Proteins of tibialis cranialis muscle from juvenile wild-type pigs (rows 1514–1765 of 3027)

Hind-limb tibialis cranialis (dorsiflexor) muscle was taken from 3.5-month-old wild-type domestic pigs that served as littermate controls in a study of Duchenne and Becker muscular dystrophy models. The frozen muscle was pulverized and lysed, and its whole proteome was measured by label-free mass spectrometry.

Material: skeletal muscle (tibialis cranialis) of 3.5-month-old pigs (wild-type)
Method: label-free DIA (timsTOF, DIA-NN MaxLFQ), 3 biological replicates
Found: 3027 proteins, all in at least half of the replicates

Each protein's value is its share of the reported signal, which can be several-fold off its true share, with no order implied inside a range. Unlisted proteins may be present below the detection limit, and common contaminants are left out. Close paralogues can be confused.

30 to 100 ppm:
Proteasomal ubiquitin receptor ADRM1 (ADRM1) [A0A287BCD1]; Afamin (AFM) [A0A5G2QYS9]; Ankyrin 3 (ANK3) [A0A287BG84]; 3'(2'),5'-bisphosphate nucleotidase 1 (BPNT1) [A0A287A5D6]; Chloride intracellular channel protein (CLIC2) [A0A4X1T8K6]; N-acylneuraminate cytidylyltransferase (CMAS) [A0A287BS35]; COMM domain containing 9 (COMMD9) [A0A5G2QQT4]; Cullin-4A (CUL4A) [A0A5G2RG48]; DDB1- and CUL4-associated factor 6 (DCAF6) [A0A287A3W6]; Dehydrogenase/reductase SDR family member 11 (DHRS11) [F1S1B9]; Peroxisomal bifunctional enzyme (EHHADH) [A0A4X1UJ95]; Prothrombin (F2) [Q19AZ8]; Leucine-rich repeat-containing protein 47 (LRRC47) [A0A287AYY7]; RNA-binding protein Musashi homolog 2 (MSI2) [A0A286ZLC8]; NADH dehydrogenase [ubiquinone] 1 alpha subcomplex assembly factor 3 (NDUFAF3) [F1SKI6].
4'-phosphopantetheine phosphatase (PANK4) [A0A286ZVD4]; Phenazine biosynthesis like protein domain containing (PBLD) [A0A286ZTC2]; Serine/threonine-protein phosphatase PGAM5, mitochondrial (PGAM5) [A0A286ZVG1]; Proteasome inhibitor PI31 subunit (PSMF1) [A0A287ALF9]; small monomeric GTPase (RAP1B) [A0A286ZVJ2]; Ras suppressor protein 1 (RSU1) [A0A5G2Q990]; Saccharopine dehydrogenase-like oxidoreductase (SCCPDH) [A0A5G2QMU5]; Translocon-associated protein subunit delta (SSR4) [A0A5G2R7N1]; Signal transducer and activator of transcription (STAT1) [G9BFT9]; Nucleolysin TIAR (TIAL1) [F2Z5F9]; Tensin 1 (TNS1) [A0A5G2R986]; Mitochondrial import receptor subunit TOM22 homolog (TOMM22) [A0A5G2R9U3]; Ubiquitin-conjugating enzyme E2 Z (UBE2Z) [I3LSU8]; Ubiquilin 2 (UBQLN2) [A0A286ZWA5]; Vacuolar protein sorting-associated protein 29 (VPS29) [A0A5G2QIE0].
Vacuolar protein sorting-associated protein VTA1 homolog (VTA1) [A0A287AY26].

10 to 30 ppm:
Ig-like domain-containing protein (A0A075B7J0); A0A287A4Q2; UEV domain-containing protein (A0A5G2QN35); ATP-binding cassette sub-family F member 2 (ABCF2) [A0A287BBT8]; Acyl-CoA synthetase short-chain family member 3, mitochondrial (ACSS3) [A0A287AQR2]; Adenosine deaminase (ADA) [A0A5G2QU98]; 1-acyl-sn-glycerol-3-phosphate acyltransferase (AGPAT2) [A0A5G2R5N4]; Aminoacyl tRNA synthase complex-interacting multifunctional protein 2 (AIMP2) [A0A286ZVS9]; AH receptor-interacting protein (AIP) [A0A4X1T3G1]; Ankyrin-1 (ANK1) [F1SE30].
Ankyrin 2 (ANK2) [A0A287AUI5]; Ankyrin repeat and MYND domain-containing protein 2 (ANKMY2) [F1SEJ0]; AP-1 complex subunit gamma (AP1G1) [F1S3C7]; AP-2 complex subunit alpha (AP2A1) [F1RH60]; AP-2 complex subunit alpha (AP2A2) [F1RZ02]; AP complex subunit beta (AP2B1) [A0A480V5W1]; Apoptosis inhibitor 5 (API5) [F1SHH7]; Rho GTPase activating protein 1 (ARHGAP1) [A0A287AZG0]; ADP-ribosylation factor-like protein 8B (ARL8B) [A0A8W4FAY4]; Actin-related protein 2/3 complex subunit 5 (ARPC5L) [A0A5K1VDW0].
ASPSCR1 tether for SLC2A4, UBX domain containing (ASPSCR1) [A0A287AVA5]; Isoaspartyl peptidase/L-asparaginase (ASRGL1) [A0A287AUX9]; Bifunctional purine biosynthesis protein ATIC (ATIC) [B3VMR0]; Calcium-transporting ATPase (ATP2B4) [A0A287AKM2]; Vacuolar proton pump subunit B (ATP6V1B2) [A0A4X1VDG8]; Alpha-2-glycoprotein 1, zinc-binding (AZGP1) [A0A287BJ64]; Biglycan (BGN) [A0A5K1UKC5]; BolA family member 1 (BOLA1) [F1SDF8]; BRO1 domain-containing protein BROX (BROX) [A0A4X1THH2]; Chromosome 10 open reading frame 71 (C10orf71) [A0A8W4FP86].
Chromosome 2 C11orf68 homolog (C2H11orf68) [F1RU27]; Chromosome 9 C11orf54 homolog (C9H11orf54) [F1STK8]; Calcyclin-binding protein (CACYBP) [A0A5G2R457]; Calcium regulated heat stable protein 1 (CARHSP1) [A0A4X1VPW4]; Platelet glycoprotein 4 (CD36) [A0A287AIJ7]; CDC42 effector protein 1 (CDC42EP1) [A0A480P3R5]; Complement factor H (CFH) [A0A287B4T5]; Calponin (CNN3) [A0A5G2RI25]; Canopy FGF signaling regulator 2 (CNPY2) [A0A4X1W9B8]; Coatomer subunit alpha (COPA) [A0A5G2QHU0].
L-gulonate 3-dehydrogenase (CRYL1) [A0A287ALG2]; Casein kinase II subunit beta (CSNK2B) [P67872]; Cystatin C (CST3) [Q0Z8R0]; Cystatin-B (CSTB) [Q29290]; C-terminal-binding protein 1 (CTBP1) [A0A287A5I0]; Dipeptidyl peptidase 1 (CTSC) [A0A4X1U3C8]; Cullin-2 (CUL2) [A0A5G2R828]; NADH-cytochrome b5 reductase 3 (CYB5R3) [P83686]; Dolichyl-diphosphooligosaccharide--protein glycosyltransferase subunit DAD1 (DAD1) [Q29036]; Dynactin subunit 3 (DCTN3) [F1SEC0].
Dimethylarginine dimethylaminohydrolase 1 (DDAH1) [A0A287BBK0]; DEP domain-containing mTOR-interacting protein (DEPTOR) [A0A480DP04]; Dehydrogenase/reductase 7 (DHRS7) [F1SSI2]; DnaJ homolog subfamily A member 1 (DNAJA1) [F1SE73]; DnaJ heat shock protein family (Hsp40) member B6 (DNAJB6) [A0A480QAW8]; Dual specificity protein phosphatase 23 (DUSP23) [A0A286ZQZ8]; Eukaryotic translation elongation factor 1 epsilon-1 (EEF1E1) [A0A286ZWJ2]; Eukaryotic elongation factor 2 kinase (EEF2K) [A0A286ZV41]; EGF-containing fibulin-like extracellular matrix protein 1 (EFEMP1) [A0A287AP71]; EH domain binding protein 1 like 1 (EHBP1L1) [A0A5G2QHU5].
Translation initiation factor eIF2B subunit beta (EIF2B2) [F1S2R7]; Translation initiation factor eIF2B subunit epsilon (EIF2B5) [F1SG88]; Eukaryotic translation initiation factor 3 subunit L (EIF3L) [A0A287BK74]; Eukaryotic translation initiation factor 4B (EIF4B) [A0A287AT83]; ER membrane protein complex subunit 1 (EMC1) [A0A5G2QFL4]; Protein 4.1 (EPB41L2) [A0A286ZXZ9]; Endoplasmic reticulum-Golgi intermediate compartment protein (ERGIC1) [A0A8D0U9W6]; Enhancer of rudimentary homolog (ERH) [A0A4X1TZH6]; Fas associated factor 1 (FAF1) [A0A5G2QWT6]; Family with sequence similarity 98 member B (FAM98B) [F1SS16].
Phenylalanine--tRNA ligase alpha subunit (FARSA) [F1SD97]; Fibrillarin (FBL) [A0A8W4FLP9]; F-box only protein 40 (FBXO40) [F1SPD6]; Fem-1 homolog A (FEM1A) [A0A287A0D5]; Flotillin-1 (FLOT1) [Q767L6]; FYVE and coiled-coil domain autophagy adaptor 1 (FYCO1) [Q6YT43]; Glucose-6-phosphate 1-dehydrogenase (G6PD) [A0A8W4FKB1]; Guided entry of tail-anchored proteins factor 4 (GET4) [A0A287AWN6]; Elongation factor G, mitochondrial (GFM1) [A0A480EKY5]; Glutaredoxin-related protein 5, mitochondrial (GLRX5) [F1SAR5].
GMP synthase [glutamine-hydrolyzing] (GMPS) [A0A286ZY37]; Guanine nucleotide-binding protein G(s) subunit alpha (GNAS) [A0A8W4FAM9]; Golgi reassembly stacking protein 2 (GORASP2) [A0A5G2QDE7]; Glycerophosphocholine phosphodiesterase GPCPD1 (GPCPD1) [A0A287B7N9]; G-rich sequence factor 1 (GRSF1) [F1RUP2]; G1 to S phase transition 1 (GSPT1) [A0A287AMP7]; Guanylate cyclase soluble subunit beta-1 (GUCY1B1) [A0A4X1U7N1]; Vigilin (HDLBP) [A0A8W4FKC7]; HECT and RLD domain containing E3 ubiquitin protein ligase 4 (HERC4) [A0A287AP80]; Hexokinase-2 (HK2) [Q1W674].
Hydroxymethylglutaryl-CoA synthase (HMGCS1) [A0A5G2QC33]; High mobility group nucleosome binding domain 1 (HMGN1) [A0A5G2QQN1]; Heterogeneous nuclear ribonucleoprotein U-like protein 2 (HNRNPUL2) [A0A287APR9]; Protein Hook homolog 3 (HOOK3) [A0A287AUQ4]; Nucleolar protein 3 (HSF4) [A0A287B0N7]; Heat shock 70 kDa protein 14 (HSPA14) [A0A287AKR7]; E3 ubiquitin-protein ligase HUWE1 (HUWE1) [F1RUH0]; 2-hydroxyacyl-CoA lyase 2 (ILVBL) [A0A286ZIW5]; Phosphatidylinositol 3,4,5-trisphosphate 5-phosphatase 2 (INPPL1) [D7PF45]; Importin 4 (IPO4) [A0A5G2R394].
Iron-sulfur cluster assembly 2 homolog, mitochondrial (ISCA2) [A0A5G2RC38]; Isochorismatase domain-containing protein 1 (ISOC1) [A0A5G2QNV7]; Inositol-3-phosphate synthase 1 (ISYNA1) [A0A287AXJ7]; Integrin beta-1 (ITGB1) [Q9GLP0]; Integrin beta-1-binding protein 2 (ITGB1BP2) [Q462R2]; Keratocan (KERA) [F1SQ08]; KH domain-containing, RNA-binding, signal transduction-associated protein 1 (KHDRBS1) [I3LP11]; Far upstream element-binding protein 2 (KHSRP) [A0A286ZY30]; Thiol proteinase inhibitor (KNG1) [A0A287AHT8]; Keratin, type II cytoskeletal 8 (KRT8) [A0A287A8E9].
Kinectin (KTN1) [A0A480MFV9]; Ragulator complex protein LAMTOR2 (LAMTOR2) [F2Z518]; LanC-like protein 2 (LANCL2) [A0A287AQ33]; D-lactate dehydrogenase (cytochrome) (LDHD) [F1S451]; Mitochondrial proton/calcium exchanger protein (LETM1) [A0A5G2QG29]; Serpin domain-containing protein (LOC100153899) [A0A286ZIU5]; Serpin domain-containing protein (LOC396684) [F1SCC7]; LIM domain containing preferred translocation partner in lipoma (LPP) [A0A8D0VJQ2]; Leucine rich repeat containing 2 (LRRC2) [A0A287BDL9]; RNA-binding protein Luc7-like (LUC7L2) [A0A4X1V930].
mitogen-activated protein kinase kinase (MAP2K4) [A0A287B4Y9]; non-specific serine/threonine protein kinase (MAPKAPK2) [A0A8W4FES8]; Microtubule-associated protein RP/EB family member 2 (MAPRE2) [F1SAJ9]; Methionine--tRNA ligase, cytoplasmic (MARS1) [I3LCC2]; S-adenosylmethionine synthase (MAT2A) [A0A287BPL7]; Methionine adenosyltransferase 2 subunit beta (MAT2B) [A0A287AEU6]; Myelin basic protein (MBP) [A0A286ZKY6]; Malic enzyme (ME1) [A0A5G2RAJ8]; Milk fat globule EGF and factor V/VIII domain containing (MFGE8) [A0A286ZY29]; Monoglyceride lipase (MGLL) [A0A286ZUB0].
Calcium uptake protein 2, mitochondrial (MICU2) [A0A287AZY0]; Myotubularin (MTM1) [A0A4X1SY68]; N-alpha-acetyltransferase 50 (NAA50) [A0A287ACR8]; N-acetylneuraminate-9-phosphate synthase (NANS) [A0A286ZL00]; Neutral cholesterol ester hydrolase 1 (NCEH1) [A0A287A310]; Neudesin (NENF) [A0A287B654]; Nestin (NES) [I3LNY6]; Nuclear factor 1 (NFIX) [A0A286ZT86]; Nucleoside diphosphate kinase (NME1) [A0A287AS29]; Ribosyldihydronicotinamide dehydrogenase [quinone] (NQO2) [A0A287AQM9].
Nuclear receptor-binding protein (NRBP1) [A0A286ZI57]; Cancer-related nucleoside-triphosphatase isoform 1 (NTPCR) [F1RGU8]; Nucleobindin-1 (NUCB1) [A0A4X1VZJ2]; Acyl-coenzyme A diphosphatase NUDT19 (NUDT19) [A0A287B8K2]; Nudix hydrolase 9 (NUDT9) [A0A8W4FNB4]; Nuclear mitotic apparatus protein 1 (NUMA1) [A0A286ZK49]; Olfactomedin like 1 (OLFML1) [A0A286ZY90]; Olfactomedin like 3 (OLFML3) [H6UWK6]; Oxysterol-binding protein (OSBPL1A) [A0A287A8P5]; Polyadenylate-binding protein (PABPC1) [A0A286ZZL8].
Palmdelphin (PALMD) [Q2MJV9]; Programmed cell death protein 6 (PDCD6) [A0A287AKU6]; ATP-dependent 6-phosphofructokinase (PFKL) [A0A480K104]; D-3-phosphoglycerate dehydrogenase (PHGDH) [A5GFY8]; Phosphatidylinositol transfer protein beta isoform (PITPNB) [A0A5G2QMX1]; Pleckstrin homology domain-containing family F member 1 (PLEKHF1) [A0A5G2RAS5]; Perilipin 1 (PLIN1) [F1SK17]; Pyridoxal phosphate homeostasis protein (PLPBP) [F1RX84]; Plastin-3 (PLS3) [A0A5K1TXL1]; Mitochondrial-processing peptidase subunit beta (PMPCB) [A0A480T8S4].
Peptidyl-prolyl cis-trans isomerase (PPIF) [A0A287AP21]; Serine/threonine-protein phosphatase (PPP5C) [F1RM25]; Peroxiredoxin-like 2A (PRXL2A) [A0A287ACV7]; 26S proteasome non-ATPase regulatory subunit 9 (PSMD9) [A0A286ZLP7]; Proteasome assembly chaperone 2 (PSMG2) [A0A286ZXX4]; Prothymosin alpha (PTMA) [A0A5G2RFE7]; Paxillin (PXN) [A0A5G2RG25]; RAB3 GTPase activating non-catalytic protein subunit 2 (RAB3GAP2) [A0A287B4A4]; mRNA export factor (RAE1) [A5GFN6]; RNA-binding protein 24 (RBM24) [A0A286ZUA3].
RNA-binding protein 39 (RBM39) [A0A286ZZA4]; RNA binding motif protein X-linked (RBMX) [A0A8D0TY40]; 2-iminobutanoate/2-iminopropanoate deaminase (RIDA) [A0A286ZNH3]; E3 ubiquitin-protein ligase RNF114 (RNF114) [Q6J1I8]; Large ribosomal subunit protein eL34 (RPL34) [Q29223]; Ras-related GTP-binding protein (RRAGC) [A0A287ASH4]; Protein S100-A13 (S100A13) [A0A287BEK8]; Deoxynucleoside triphosphate triphosphohydrolase SAMHD1 (SAMHD1) [I3LG77]; Short chain dehydrogenase/reductase family 39U member 1 (SDR39U1) [A0A287A9T9]; Vesicle-trafficking protein SEC22b (SEC22B) [A0A287A4A5].
Protein transport protein Sec31A (SEC31A) [A0A287AJF0]; Serpin family G member 1 (SERPING1) [A0A5K1UE53]; Splicing factor 3b subunit 2 (SF3B2) [A0A5G2QLQ9]; Beta-sarcoglycan (SGCB) [A0A8W4F6I6]; Monocarboxylate transporter 1 (SLC16A1) [A0A4X1T6L4]; Solute carrier family 3 member 2 (SLC3A2) [A0A5G2R2T5]; SMPDL3B [A0A287BJW1]; Synaptosomal-associated protein 29 (SNAP29) [F1RKY1]; Staphylococcal nuclease domain-containing protein (SND1) [A0A4X1W1R6]; Small nuclear ribonucleoprotein E (SNRPE) [A1XQR9].
NHP2-like protein 1 (SNU13) [A0A4X1W4V1]; Sorting nexin (SNX6) [A0A287AGT7]; Sorbin and SH3 domain containing 2 (SORBS2) [A0A287A372]; SPRY domain-containing protein 4 (SPRYD4) [I3L9T3]; Sequestosome-1 (SQSTM1) [A0A287BLE1]; Steroid receptor RNA activator 1 (SRA1) [A0A8W4F9K1]; Sorcin (SRI) [A0A287AR67]; Serine/arginine-rich splicing factor 9 (SRSF9) [F1RJJ0]; Serine/threonine-protein kinase 26 (STK26) [A0A4X1W9P4]; Stathmin (STMN1) [Q6DUB7].
Stomatin-like protein 2, mitochondrial (STOML2) [A0A4X1VU90]; TBC1 domain family member 17 (TBC1D17) [A0A287BLK2]; Tubulin-specific chaperone C (TBCC) [A0A8W4FKF3]; Transmembrane p24 trafficking protein 9 (TMED9) [A0A287BIX0]; Transportin-1 (TNPO1) [A0A287ATU4]; Toll-interacting protein (TOLLIP) [A0A287A3T1]; Target of myb1 membrane trafficking protein (TOM1) [A0A287AII2]; Multifunctional methyltransferase subunit TRM112-like protein (TRMT112) [F1RQP1]; Thioredoxin reductase 1, cytoplasmic (TXNRD1) [A0A5G2QZE6]; thioredoxin-disulfide reductase (NADPH) (TXNRD2) [A0A286ZJ07].
NEDD8-activating enzyme E1 catalytic subunit (UBA3) [A0A287A4L4]; Ubiquitin conjugation factor E4 (UBE4A) [A0A5G2QH63]; E3 ubiquitin-protein ligase (UBR3) [F1S1V0]; E3 UFM1-protein ligase 1 (UFL1) [F1RY04]; UDP-glucose ceramide glucosyltransferase-like 1 (UGGT1) [A0A5G2RD08]; Uroporphyrinogen decarboxylase (UROD) [A0A4X1WBB9]; Uroporphyrinogen-III synthase (UROS) [A0A286ZT98]; Vesicle associated membrane protein 2 (VAMP2) [A0A286ZY50]; Vesicle-associated membrane protein 5 (VAMP5) [A0A287AUN4]; Tryptophan--tRNA ligase, cytoplasmic (WARS1) [F1SAP4].
Exportin-1 (XPO1) [A0A4X1WBE0].